Cavia porcellus LIN7C (Protein lin-7 homolog)

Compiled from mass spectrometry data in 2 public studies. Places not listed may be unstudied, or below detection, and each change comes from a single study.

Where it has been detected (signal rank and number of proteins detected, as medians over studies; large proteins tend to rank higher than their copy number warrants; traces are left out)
choroid	rank 860 of 6700 (1 study)
retina	rank 970 of 6600 (1 study)
sclera	rank 990 of 6100 (1 study)
cochlea	rank 730 of 1300 (1 study)